**Kng2, Kininogen 2 in Mus musculus**

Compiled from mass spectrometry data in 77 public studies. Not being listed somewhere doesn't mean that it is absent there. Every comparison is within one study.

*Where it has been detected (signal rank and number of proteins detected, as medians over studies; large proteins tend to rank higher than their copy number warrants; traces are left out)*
urine [#21 of 130 (3 studies, 19 to 21)]
synovial fluid [#110 of 2000 (1 study)]
bloodstream-form parasites (Trypanosoma brucei brucei with Mus musculus) [#200 of 5300 (1 study)]
blood plasma (Mus musculus with Candida albicans) [#77 of 450 (1 study)]
blood plasma [#75 of 390 (8 studies, middle half 36 to 100)]
efferent mesenteric lymph [#83 of 350 (1 study)]
blood serum [#130 of 660 (2 studies, 68 to 190)]
afferent mesenteric lymph [#93 of 330 (1 study)]
cerebrospinal fluid [#300 of 1800 (5 studies, 150 to 440)]
abscess interface (Mus musculus with Staphylococcus aureus) [#460 of 2200 (1 study)]
kidney abscess (Mus musculus with Staphylococcus aureus) [#450 of 2100 (1 study)]
olfactory bulb [#870 of 3600 (1 study)]
kidney cortex [#640 of 1800 (1 study)]
thoracic aorta [#1400 of 7900 (1 study)]
testis [#2000 of 9600 (2 studies, 1700 to 2300)]
heart [#1500 of 4600 (9 studies, middle half 1400 to 2400)]
tendon [#1100 of 2300 (1 study)]
quadriceps muscle [#1500 of 4700 (2 studies, 1200 to 1900)]
lung [#2000 of 6300 (5 studies, 990 to 4400)]
left ventricle [#1900 of 4900 (2 studies, 960 to 2700)]
right ventricle [#2100 of 5000 (2 studies, 960 to 3200)]
subcutaneous white adipose tissue [#2300 of 6100 (1 study)]
cecal submucosal edema [#1400 of 2100 (1 study)]
brown adipose tissue [#1900 of 4000 (2 studies, 1700 to 2100)]
gonadal adipose tissue [#2400 of 6400 (1 study)]
kidney glomerulus [#3000 of 8800 (1 study)]
liver [#2800 of 6000 (23 studies, middle half 2400 to 3500)]
right atrium [#2700 of 5500 (1 study)]
left atrium [#2700 of 5500 (1 study)]
adipose tissue [#3200 of 6500 (1 study)]
colon [#3600 of 7500 (1 study)]
hepatocytes [#3800 of 7100 (2 studies, 3800 to 3900)]
kidney [#3600 of 6200 (6 studies, 1100 to 7200)]
heart left ventricle [#3400 of 5100 (1 study)]
spleen [#4500 of 7300 (2 studies, 3600 to 5500)]
kidney tubules [#4600 of 6600 (1 study)]
gonadal white adipocytes [#5300 of 7600 (1 study)]

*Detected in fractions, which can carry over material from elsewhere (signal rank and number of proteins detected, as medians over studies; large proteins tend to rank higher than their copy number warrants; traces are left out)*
reprogrammed hepatocytes, culture medium [#42 of 1700 (1 study)]
blood serum, HDL [#82 of 610 (1 study)]
blood serum, VLDL [#160 of 960 (1 study)]
Engelbreth-Holm-Swarm sarcoma, extracellular matrix [#370 of 1600 (1 study)]

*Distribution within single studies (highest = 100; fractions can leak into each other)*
subcutaneous white adipose tissue 100, gonadal adipose tissue 96, heart 84, liver 83, down to spleen 16

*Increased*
blood plasma of C57BL/6J wild-type mice; Candida albicans infection vs naive, in wild-type mice: 2x (n=6)
blood plasma of TCRα-deficient mice; Candida albicans infection vs naive, in TCRα-deficient mice: 1.7x (n=6)
blood plasma of 8-week-old C57BL/6J wild-type mice; yeast infection (72 h) vs naive, in wild-type mice: 2x (n=6)
blood plasma of 8-week-old TCRα-knockout mice; yeast infection (72 h) vs naive, in TCRα-knockout mice: 1.7x (n=6)
blood serum of adult male C57BL/6JCrl mice; adenine-induced chronic kidney disease vs control diet, both vehicle-treated: 1.8x (n=5)
tibial bone marrow of adult male C57BL/6JCrl mice; adenine-induced chronic kidney disease vs control diet, both vehicle-treated: 2.2x (n=5)
brain of C57BL/6J mice; 4 weeks vs 1 week of age: 1.9x (n=9)
interscapular brown adipose tissue of mice; high-fat diet vs normal chow diet: 1.7x (n=4)
tibial cortical bone of adult male C57BL/6JCrl mice with bone marrow removed; adenine-induced chronic kidney disease vs control diet, both vehicle-treated: 2.1x (n=5)
kidney of adult mice; unilateral ureteral obstruction vs sham operation: quantified only in UUO (n=5)
liver of mice; 2% cholesterol vs none, both Coasy ASO on CDAHFD: 1.5x (n=6)
lung tissue of mice; bleomycin-induced fibrosis at day 28 vs healthy day 0: 2.2x (n=4)
pancreas of mice; cerulein-induced acute pancreatitis vs sham: 3.8x (n=6)

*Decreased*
liver of C57BL/6J mice; 4 weeks vs 1 week of age: 1.5x (n=10)

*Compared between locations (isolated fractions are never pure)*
heart tissue of mice; right atrium vs right ventricle: 1.7x higher (n=3)